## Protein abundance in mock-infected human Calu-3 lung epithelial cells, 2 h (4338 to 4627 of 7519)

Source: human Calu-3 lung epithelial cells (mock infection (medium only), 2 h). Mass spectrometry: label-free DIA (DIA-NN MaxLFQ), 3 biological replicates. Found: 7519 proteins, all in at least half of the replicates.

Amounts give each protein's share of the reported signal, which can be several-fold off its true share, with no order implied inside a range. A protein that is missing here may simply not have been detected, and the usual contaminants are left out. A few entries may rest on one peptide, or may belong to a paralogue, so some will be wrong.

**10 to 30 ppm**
{"Gene": "AASS", "Protein name": "Alpha-aminoadipic semialdehyde synthase, mitochondrial"}
{"Gene": "ABCC3", "Protein name": "ATP-binding cassette sub-family C member 3"}
{"Gene": "ACTB", "Protein name": "Actin, cytoplasmic 1"}
{"Gene": "ACTR10", "Protein name": "Actin-related protein 10"}
{"Gene": "ACTR1B", "Protein name": "Beta-centractin"}
{"Gene": "ADAM15", "Protein name": "Disintegrin and metalloproteinase domain-containing protein 15"}
{"Gene": "ADAM28", "Protein name": "Disintegrin and metalloproteinase domain-containing protein 28"}
{"Gene": "AGPAT3", "Protein name": "1-acyl-sn-glycerol-3-phosphate acyltransferase gamma"}
{"Gene": "AKT1", "Protein name": "RAC-alpha serine/threonine-protein kinase"}
{"Gene": "AMDHD2", "Protein name": "N-acetylglucosamine-6-phosphate deacetylase"}
{"Gene": "ANAPC4", "Protein name": "Anaphase-promoting complex subunit 4"}
{"Gene": "ARFGEF3", "Protein name": "Brefeldin A-inhibited guanine nucleotide-exchange protein 3"}
{"Gene": "ARHGAP5", "Protein name": "Rho GTPase-activating protein 5"}
{"Gene": "ARHGEF5", "Protein name": "Rho guanine nucleotide exchange factor 5"}
{"Gene": "ARMCX3", "Protein name": "Armadillo repeat-containing X-linked protein 3"}
{"Gene": "ASB9", "Protein name": "Ankyrin repeat and SOCS box protein 9"}
{"Gene": "ASCC1", "Protein name": "Activating signal cointegrator 1 complex subunit 1"}
{"Gene": "ATG9A", "Protein name": "Autophagy-related protein 9A"}
{"Gene": "ATM", "Protein name": "Serine-protein kinase ATM"}
{"Gene": "ATP7A", "Protein name": "Copper-transporting ATPase 1"}
{"Gene": "ATRX", "Protein name": "Transcriptional regulator ATRX"}
{"Gene": "AVPR1B", "Protein name": "Vasopressin V1b receptor"}
{"Gene": "AXL", "Protein name": "Tyrosine-protein kinase receptor UFO"}
{"Gene": "B3GAT3", "Protein name": "Galactosylgalactosylxylosylprotein 3-beta-glucuronosyltransferase 3"}
{"Gene": "B4GALT7", "Protein name": "Beta-1,4-galactosyltransferase 7"}
{"Gene": "BIN3", "Protein name": "Bridging integrator 3"}
{"Gene": "BNIP1", "Protein name": "Vesicle transport protein SEC20"}
{"Gene": "BRK1", "Protein name": "Protein BRICK1"}
{"Gene": "CAMSAP3", "Protein name": "Calmodulin-regulated spectrin-associated protein 3"}
{"Gene": "CARD11", "Protein name": "Caspase recruitment domain-containing protein 11"}
{"Gene": "CBLL1", "Protein name": "E3 ubiquitin-protein ligase Hakai"}
{"Gene": "CCDC9B", "Protein name": "Coiled-coil domain-containing protein 9B"}
{"Gene": "CCM2", "Protein name": "Cerebral cavernous malformations 2 protein"}
{"Gene": "CCNC", "Protein name": "Cyclin-C"}
{"Gene": "CCNY", "Protein name": "Cyclin-Y"}
{"Gene": "CDC42BPG", "Protein name": "Serine/threonine-protein kinase MRCK gamma"}
{"Gene": "CDHR4", "Protein name": "Cadherin-related family member 4"}
{"Gene": "CDS1", "Protein name": "Phosphatidate cytidylyltransferase 1"}
{"Gene": "CHAMP1", "Protein name": "Chromosome alignment-maintaining phosphoprotein 1"}
{"Gene": "CHCHD4", "Protein name": "Mitochondrial intermembrane space import and assembly protein 40"}
{"Gene": "CLEC3B", "Protein name": "Tetranectin"}
{"Gene": "CLGN", "Protein name": "Calmegin"}
{"Gene": "CLIP2", "Protein name": "CAP-Gly domain-containing linker protein 2"}
{"Gene": "CMTM6", "Protein name": "CKLF-like MARVEL transmembrane domain-containing protein 6"}
{"Gene": "COMMD5", "Protein name": "COMM domain-containing protein 5"}
{"Gene": "COQ8A", "Protein name": "Atypical kinase COQ8A, mitochondrial"}
{"Gene": "COX6B1", "Protein name": "Cytochrome c oxidase subunit 6B1"}
{"Gene": "CPNE4", "Protein name": "Copine-4"}
{"Gene": "CRTC2", "Protein name": "CREB-regulated transcription coactivator 2"}
{"Gene": "CUL4A", "Protein name": "Cullin-4A"}
{"Gene": "CWC25", "Protein name": "Pre-mRNA-splicing factor CWC25 homolog"}
{"Gene": "CXorf38", "Protein name": "Uncharacterized protein CXorf38"}
{"Gene": "DAB2IP", "Protein name": "Disabled homolog 2-interacting protein"}
{"Gene": "DAGLB", "Protein name": "Diacylglycerol lipase-beta"}
{"Gene": "DAPK1", "Protein name": "Death-associated protein kinase 1"}
{"Gene": "DDX20", "Protein name": "Probable ATP-dependent RNA helicase DDX20"}
{"Gene": "DENND3", "Protein name": "DENN domain-containing protein 3"}
{"Gene": "DENND4C", "Protein name": "DENN domain-containing protein 4C"}
{"Gene": "DHRS9", "Protein name": "Dehydrogenase/reductase SDR family member 9"}
{"Gene": "DHX8", "Protein name": "ATP-dependent RNA helicase DHX8"}
{"Gene": "DIP2B", "Protein name": "Disco-interacting protein 2 homolog B"}
{"Gene": "DLG3", "Protein name": "Disks large homolog 3"}
{"Gene": "DMAP1", "Protein name": "DNA methyltransferase 1-associated protein 1"}
{"Gene": "DNAJA4", "Protein name": "DnaJ homolog subfamily A member 4"}
{"Gene": "DNTTIP1", "Protein name": "Deoxynucleotidyltransferase terminal-interacting protein 1"}
{"Gene": "DPH1", "Protein name": "2-(3-amino-3-carboxypropyl)histidine synthase subunit 1"}
{"Gene": "EFCAB14", "Protein name": "EF-hand calcium-binding domain-containing protein 14"}
{"Gene": "EIF4E2", "Protein name": "Eukaryotic translation initiation factor 4E type 2"}
{"Gene": "EMB", "Protein name": "Embigin"}
{"Gene": "EREG", "Protein name": "Proepiregulin"}
{"Gene": "ERICH3", "Protein name": "Glutamate-rich protein 3"}
{"Gene": "ETNK1", "Protein name": "Ethanolamine kinase 1"}
{"Gene": "EXOC6B", "Protein name": "Exocyst complex component 6B"}
{"Gene": "FAM169A", "Protein name": "Soluble lamin-associated protein of 75 kDa"}
{"Gene": "FAM83B", "Protein name": "Protein FAM83B"}
{"Gene": "FAM8A1", "Protein name": "Protein FAM8A1"}
{"Gene": "FAR2", "Protein name": "Fatty acyl-CoA reductase 2"}
{"Gene": "FASTKD5", "Protein name": "FAST kinase domain-containing protein 5, mitochondrial"}
{"Gene": "FBXO3", "Protein name": "F-box only protein 3"}
{"Gene": "FBXO38", "Protein name": "F-box only protein 38"}
{"Gene": "FHIP1A", "Protein name": "FHF complex subunit HOOK-interacting protein 1A"}
{"Gene": "FHL3", "Protein name": "Four and a half LIM domains protein 3"}
{"Gene": "FLRT3", "Protein name": "Leucine-rich repeat transmembrane protein FLRT3"}
{"Gene": "FNDC3A", "Protein name": "Fibronectin type-III domain-containing protein 3A"}
{"Gene": "FOSL1", "Protein name": "Fos-related antigen 1"}
{"Gene": "FOXP4", "Protein name": "Forkhead box protein P4"}
{"Gene": "GAN", "Protein name": "Gigaxonin"}
{"Gene": "GEMIN2", "Protein name": "Gem-associated protein 2"}
{"Gene": "GFER", "Protein name": "FAD-linked sulfhydryl oxidase ALR"}
{"Gene": "GLIPR1", "Protein name": "Glioma pathogenesis-related protein 1"}
{"Gene": "GLUL", "Protein name": "Glutamine synthetase"}
{"Gene": "GNA13", "Protein name": "Guanine nucleotide-binding protein subunit alpha-13"}
{"Gene": "GNPTG", "Protein name": "N-acetylglucosamine-1-phosphotransferase subunit gamma"}
{"Gene": "GPAT4", "Protein name": "Glycerol-3-phosphate acyltransferase 4"}
{"Gene": "GPN1", "Protein name": "GPN-loop GTPase 1"}
{"Gene": "GPR39", "Protein name": "G-protein coupled receptor 39"}
{"Gene": "GRB10", "Protein name": "Growth factor receptor-bound protein 10"}
{"Gene": "GRK2", "Protein name": "Beta-adrenergic receptor kinase 1"}
{"Gene": "GTF2H4", "Protein name": "General transcription factor IIH subunit 4"}
{"Gene": "GUSB", "Protein name": "Beta-glucuronidase"}
{"Gene": "H6PD", "Protein name": "GDH/6PGL endoplasmic bifunctional protein"}
{"Gene": "HDAC3", "Protein name": "Histone deacetylase 3"}
{"Gene": "HEATR5B", "Protein name": "HEAT repeat-containing protein 5B"}
{"Gene": "HEBP1", "Protein name": "Heme-binding protein 1"}
{"Gene": "HEMK2", "Protein name": "Methyltransferase HEMK2"}
{"Gene": "HIF1AN", "Protein name": "Hypoxia-inducible factor 1-alpha inhibitor"}
{"Gene": "HINT3", "Protein name": "Adenosine 5'-monophosphoramidase HINT3"}
{"Gene": "HNF1B", "Protein name": "Hepatocyte nuclear factor 1-beta"}
{"Gene": "HOOK3", "Protein name": "Protein Hook homolog 3"}
{"Gene": "ICA1", "Protein name": "Islet cell autoantigen 1"}
{"Gene": "IFI30", "Protein name": "Gamma-interferon-inducible lysosomal thiol reductase"}
{"Gene": "IMPACT", "Protein name": "Protein IMPACT"}
{"Gene": "INPPL1", "Protein name": "Phosphatidylinositol 3,4,5-trisphosphate 5-phosphatase 2"}
{"Gene": "INTS1", "Protein name": "Integrator complex subunit 1"}
{"Gene": "INTS3", "Protein name": "Integrator complex subunit 3"}
{"Gene": "INTS9", "Protein name": "Integrator complex subunit 9"}
{"Gene": "IPO13", "Protein name": "Importin-13"}
{"Gene": "ISCA2", "Protein name": "Iron-sulfur cluster assembly 2 homolog, mitochondrial"}
{"Gene": "JUND", "Protein name": "Transcription factor JunD"}
{"Gene": "KAT7", "Protein name": "Histone acetyltransferase KAT7"}
{"Gene": "KIAA1257", "Protein name": "Cilia and flagella associated protein 92 (putative)"}
{"Gene": "KIDINS220", "Protein name": "Kinase D-interacting substrate of 220 kDa"}
{"Gene": "KIF3A", "Protein name": "Kinesin-like protein KIF3A"}
{"Gene": "KIF3B", "Protein name": "Kinesin-like protein KIF3B"}
{"Gene": "KIFAP3", "Protein name": "Kinesin-associated protein 3"}
{"Gene": "KMT2A", "Protein name": "Histone-lysine N-methyltransferase 2A"}
{"Gene": "L1RE1", "Protein name": "LINE-1 retrotransposable element ORF1 protein"}
{"Gene": "LAMTOR4", "Protein name": "Ragulator complex protein LAMTOR4"}
{"Gene": "LENG8", "Protein name": "Leukocyte receptor cluster member 8"}
{"Gene": "LGALS7", "Protein name": "Galectin-7"}
{"Gene": "LGALS8", "Protein name": "Galectin-8"}
{"Gene": "LIG1", "Protein name": "DNA ligase 1"}
{"Gene": "LIMD1", "Protein name": "LIM domain-containing protein 1"}
{"Gene": "LMTK2", "Protein name": "Serine/threonine-protein kinase LMTK2"}
{"Gene": "MAGI1", "Protein name": "Membrane-associated guanylate kinase, WW and PDZ domain-containing protein 1"}
{"Gene": "MAP2K7", "Protein name": "Dual specificity mitogen-activated protein kinase kinase 7"}
{"Gene": "MCM3AP", "Protein name": "Germinal-center associated nuclear protein"}
{"Gene": "MED24", "Protein name": "Mediator of RNA polymerase II transcription subunit 24"}
{"Gene": "MED27", "Protein name": "Mediator of RNA polymerase II transcription subunit 27"}
{"Gene": "METTL9", "Protein name": "Protein-L-histidine N-pros-methyltransferase"}
{"Gene": "MFSD6", "Protein name": "Major facilitator superfamily domain-containing protein 6"}
{"Gene": "MICA", "Protein name": "MHC class I polypeptide-related sequence A"}
{"Gene": "MICAL1", "Protein name": "[F-actin]-monooxygenase MICAL1"}
{"Gene": "MICALL1", "Protein name": "MICAL-like protein 1"}
{"Gene": "MICOS13", "Protein name": "MICOS complex subunit MIC13"}
{"Gene": "MIF4GD", "Protein name": "MIF4G domain-containing protein"}
{"Gene": "MLH1", "Protein name": "DNA mismatch repair protein Mlh1"}
{"Gene": "MOV10", "Protein name": "Helicase MOV-10"}
{"Gene": "MTHFSD", "Protein name": "Methenyltetrahydrofolate synthase domain-containing protein"}
{"Gene": "MTMR12", "Protein name": "Myotubularin-related protein 12"}
{"Gene": "MTMR6", "Protein name": "Phosphatidylinositol-3,5-bisphosphate 3-phosphatase MTMR6"}
{"Gene": "MTX3", "Protein name": "Metaxin-3"}
{"Gene": "MYOM1", "Protein name": "Myomesin-1"}
{"Gene": "NAALADL2", "Protein name": "Inactive N-acetylated-alpha-linked acidic dipeptidase-like protein 2"}
{"Gene": "NBEAL1", "Protein name": "Neurobeachin-like protein 1"}
{"Gene": "NCOR2", "Protein name": "Nuclear receptor corepressor 2"}
{"Gene": "NES", "Protein name": "Nestin"}
{"Gene": "NGLY1", "Protein name": "Peptide-N(4)-(N-acetyl-beta-glucosaminyl)asparagine amidase"}
{"Gene": "NSD3", "Protein name": "Histone-lysine N-methyltransferase NSD3"}
{"Gene": "NT5C3B", "Protein name": "7-methylguanosine phosphate-specific 5'-nucleotidase"}
{"Gene": "NUCKS1", "Protein name": "Nuclear ubiquitous casein and cyclin-dependent kinase substrate 1"}
{"Gene": "ORC5", "Protein name": "Origin recognition complex subunit 5"}
{"Gene": "OSBPL10", "Protein name": "Oxysterol-binding protein-related protein 10"}
{"Gene": "OTUD6B", "Protein name": "Deubiquitinase OTUD6B"}
{"Gene": "OTULINL", "Protein name": "Inactive ubiquitin thioesterase OTULINL"}
{"Gene": "P4HTM", "Protein name": "Transmembrane prolyl 4-hydroxylase"}
{"Gene": "PANK4", "Protein name": "4'-phosphopantetheine phosphatase"}
{"Gene": "PAXBP1", "Protein name": "PAX3- and PAX7-binding protein 1"}
{"Gene": "PEX3", "Protein name": "Peroxisomal biogenesis factor 3"}
{"Gene": "PEX5", "Protein name": "Peroxisomal targeting signal 1 receptor"}
{"Gene": "PHF10", "Protein name": "PHD finger protein 10"}
{"Gene": "PHKG2", "Protein name": "Phosphorylase b kinase gamma catalytic chain, liver/testis isoform"}
{"Gene": "PHRF1", "Protein name": "PHD and RING finger domain-containing protein 1"}
{"Gene": "PIEZO2", "Protein name": "Piezo-type mechanosensitive ion channel component 2"}
{"Gene": "PLEKHF2", "Protein name": "Pleckstrin homology domain-containing family F member 2"}
{"Gene": "PLPP2", "Protein name": "Phospholipid phosphatase 2"}
{"Gene": "POLR2G", "Protein name": "DNA-directed RNA polymerase II subunit RPB7"}
{"Gene": "POLRMT", "Protein name": "DNA-directed RNA polymerase, mitochondrial"}
{"Gene": "POP4", "Protein name": "Ribonuclease P protein subunit p29"}
{"Gene": "POSTN", "Protein name": "Periostin"}
{"Gene": "POU2F1", "Protein name": "POU domain, class 2, transcription factor 1"}
{"Gene": "PPM1M", "Protein name": "Protein phosphatase 1M"}
{"Gene": "PPP1R12C", "Protein name": "Protein phosphatase 1 regulatory subunit 12C"}
{"Gene": "PPP1R18", "Protein name": "Phostensin"}
{"Gene": "PPP1R21", "Protein name": "Protein phosphatase 1 regulatory subunit 21"}
{"Gene": "PPP1R3D", "Protein name": "Protein phosphatase 1 regulatory subunit 3D"}
{"Gene": "PPTC7", "Protein name": "Protein phosphatase PTC7 homolog"}
{"Gene": "PRC1", "Protein name": "Protein regulator of cytokinesis 1"}
{"Gene": "PRCC", "Protein name": "Proline-rich protein PRCC"}
{"Gene": "PRKAB1", "Protein name": "5'-AMP-activated protein kinase subunit beta-1"}
{"Gene": "PTDSS2", "Protein name": "Phosphatidylserine synthase 2"}
{"Gene": "PTRH1", "Protein name": "Peptidyl-tRNA hydrolase"}
{"Gene": "QNG1", "Protein name": "Queuosine 5'-phosphate N-glycosylase/hydrolase"}
{"Gene": "QRSL1", "Protein name": "Glutamyl-tRNA(Gln) amidotransferase subunit A, mitochondrial"}
{"Gene": "QSOX2", "Protein name": "Sulfhydryl oxidase 2"}
{"Gene": "RAB12", "Protein name": "Ras-related protein Rab-12"}
{"Gene": "RABEP2", "Protein name": "Rab GTPase-binding effector protein 2"}
{"Gene": "RABEPK", "Protein name": "Rab9 effector protein with kelch motifs"}
{"Gene": "RALGAPA2", "Protein name": "Ral GTPase-activating protein subunit alpha-2"}
{"Gene": "RBFOX2", "Protein name": "RNA binding protein fox-1 homolog 2"}
{"Gene": "RBM5", "Protein name": "RNA-binding protein 5"}
{"Gene": "RCOR1", "Protein name": "REST corepressor 1"}
{"Gene": "REV3L", "Protein name": "DNA polymerase zeta catalytic subunit"}
{"Gene": "RIPK2", "Protein name": "Receptor-interacting serine/threonine-protein kinase 2"}
{"Gene": "RLIG1", "Protein name": "RNA ligase 1"}
{"Gene": "ROR1", "Protein name": "Inactive tyrosine-protein kinase transmembrane receptor ROR1"}
{"Gene": "RPP25", "Protein name": "Ribonuclease P protein subunit p25"}
{"Gene": "SDE2", "Protein name": "Splicing regulator SDE2"}
{"Gene": "SELENBP1", "Protein name": "Methanethiol oxidase"}
{"Gene": "SELENOI", "Protein name": "Ethanolaminephosphotransferase 1"}
{"Gene": "SESTD1", "Protein name": "SEC14 domain and spectrin repeat-containing protein 1"}
{"Gene": "SFXN2", "Protein name": "Sideroflexin-2"}
{"Gene": "SLC25A46", "Protein name": "Mitochondrial outer membrane protein SLC25A46"}
{"Gene": "SLC29A1", "Protein name": "Equilibrative nucleoside transporter 1"}
{"Gene": "SLC38A2", "Protein name": "Sodium-coupled neutral amino acid symporter 2"}
{"Gene": "SLC39A1", "Protein name": "Zinc transporter ZIP1"}
{"Gene": "SLC4A7", "Protein name": "Sodium bicarbonate cotransporter 3"}
{"Gene": "SLC9A8", "Protein name": "Sodium/hydrogen exchanger 8"}
{"Gene": "SMAD2", "Protein name": "Mothers against decapentaplegic homolog 2"}
{"Gene": "SMAD5", "Protein name": "Mothers against decapentaplegic homolog 5"}
{"Gene": "SMG1", "Protein name": "Serine/threonine-protein kinase SMG1"}
{"Gene": "SMPDL3B", "Protein name": "Acid sphingomyelinase-like phosphodiesterase 3b"}
{"Gene": "SMYD5", "Protein name": "Protein-lysine N-trimethyltransferase SMYD5"}
{"Gene": "SNX4", "Protein name": "Sorting nexin-4"}
{"Gene": "SOWAHC", "Protein name": "Ankyrin repeat domain-containing protein SOWAHC"}
{"Gene": "SP9", "Protein name": "Transcription factor Sp9"}
{"Gene": "SPAST", "Protein name": "Spastin"}
{"Gene": "SPC24", "Protein name": "Kinetochore protein Spc24"}
{"Gene": "STARD3NL", "Protein name": "STARD3 N-terminal-like protein"}
{"Gene": "STAU2", "Protein name": "Double-stranded RNA-binding protein Staufen homolog 2"}
{"Gene": "STX3", "Protein name": "Syntaxin-3"}
{"Gene": "STX8", "Protein name": "Syntaxin-8"}
{"Gene": "SUDS3", "Protein name": "Sin3 histone deacetylase corepressor complex component SDS3"}
{"Gene": "SUGP2", "Protein name": "SURP and G-patch domain-containing protein 2"}
{"Gene": "SYNGR1", "Protein name": "Synaptogyrin-1"}
{"Gene": "TAB1", "Protein name": "TGF-beta-activated kinase 1 and MAP3K7-binding protein 1"}
{"Gene": "TACO1", "Protein name": "Translational activator of cytochrome c oxidase 1"}
{"Gene": "TAF5L", "Protein name": "TAF5-like RNA polymerase II p300/CBP-associated factor-associated factor 65 kDa subunit 5L"}
{"Gene": "TAGLN", "Protein name": "Transgelin"}
{"Gene": "TBC1D23", "Protein name": "TBC1 domain family member 23"}
{"Gene": "TBC1D9", "Protein name": "TBC1 domain family member 9"}
{"Gene": "TDP2", "Protein name": "Tyrosyl-DNA phosphodiesterase 2"}
{"Gene": "TDRD7", "Protein name": "Tudor domain-containing protein 7"}
{"Gene": "TERF2", "Protein name": "Telomeric repeat-binding factor 2"}
{"Gene": "THAP11", "Protein name": "THAP domain-containing protein 11"}
{"Gene": "TIMM13", "Protein name": "Mitochondrial import inner membrane translocase subunit Tim13"}
{"Gene": "TMA16", "Protein name": "Translation machinery-associated protein 16"}
{"Gene": "TMEM126A", "Protein name": "Transmembrane protein 126A"}
{"Gene": "TMEM259", "Protein name": "Membralin"}
{"Gene": "TMEM87B", "Protein name": "Transmembrane protein 87B"}
{"Gene": "TMEM9", "Protein name": "Proton-transporting V-type ATPase complex assembly regulator TMEM9"}
{"Gene": "TOM1L1", "Protein name": "TOM1-like protein 1"}
{"Gene": "TP53BP2", "Protein name": "Apoptosis-stimulating of p53 protein 2"}
{"Gene": "TRAPPC13", "Protein name": "Trafficking protein particle complex subunit 13"}
{"Gene": "TRIM47", "Protein name": "E3 ubiquitin-protein ligase TRIM47"}
{"Gene": "TRIP4", "Protein name": "Activating signal cointegrator 1"}
{"Gene": "TRMT61B", "Protein name": "tRNA (adenine(58)-N(1))-methyltransferase, mitochondrial"}
{"Gene": "TRRAP", "Protein name": "Transformation/transcription domain-associated protein"}
{"Gene": "TSR2", "Protein name": "Pre-rRNA-processing protein TSR2 homolog"}
{"Gene": "TTC5", "Protein name": "Tetratricopeptide repeat protein 5"}
{"Gene": "TTPAL", "Protein name": "Alpha-tocopherol transfer protein-like"}
{"Gene": "TUBB2A", "Protein name": "Tubulin beta-2A chain"}
{"Gene": "TUBGCP2", "Protein name": "Gamma-tubulin complex component 2"}
{"Gene": "TUFT1", "Protein name": "Tuftelin"}
{"Gene": "UBR2", "Protein name": "E3 ubiquitin-protein ligase UBR2"}
{"Gene": "UBR5", "Protein name": "E3 ubiquitin-protein ligase UBR5"}
{"Gene": "UCKL1", "Protein name": "Uridine-cytidine kinase-like 1"}
{"Gene": "UNC13D", "Protein name": "Protein unc-13 homolog D"}
{"Gene": "UPF2", "Protein name": "Regulator of nonsense transcripts 2"}
{"Gene": "USE1", "Protein name": "Vesicle transport protein USE1"}
{"Gene": "USP19", "Protein name": "Ubiquitin carboxyl-terminal hydrolase 19"}
{"Gene": "USP3", "Protein name": "Ubiquitin carboxyl-terminal hydrolase 3"}
{"Gene": "USP34", "Protein name": "Ubiquitin carboxyl-terminal hydrolase 34"}
{"Gene": "VIPAS39", "Protein name": "Spermatogenesis-defective protein 39 homolog"}
{"Gene": "VMA22", "Protein name": "Vacuolar ATPase assembly protein VMA22"}
{"Gene": "VPS11", "Protein name": "Vacuolar protein sorting-associated protein 11 homolog"}
{"Gene": "VPS26C", "Protein name": "Vacuolar protein sorting-associated protein 26C"}
{"Gene": "WARS2", "Protein name": "Tryptophan--tRNA ligase, mitochondrial"}
{"Gene": "WDHD1", "Protein name": "WD repeat and HMG-box DNA-binding protein 1"}
{"Gene": "WDR4", "Protein name": "tRNA (guanine-N(7)-)-methyltransferase non-catalytic subunit WDR4"}
{"Gene": "XXYLT1", "Protein name": "Xyloside xylosyltransferase 1"}
{"Gene": "YIPF1", "Protein name": "Protein YIPF1"}
{"Gene": "ZDHHC5", "Protein name": "Palmitoyltransferase ZDHHC5"}
{"Gene": "ZHX2", "Protein name": "Zinc fingers and homeoboxes protein 2"}
{"Gene": "ZMAT2", "Protein name": "Zinc finger matrin-type protein 2"}
{"Gene": "ZMYM4", "Protein name": "Zinc finger MYM-type protein 4"}
{"Gene": "ZNF24", "Protein name": "Zinc finger protein 24"}
{"Gene": "ZNF512", "Protein name": "Zinc finger protein 512"}
{"Gene": "ZNF512B", "Protein name": "Zinc finger protein 512B"}
{"Gene": "ZNFX1", "Protein name": "NFX1-type zinc finger-containing protein 1"}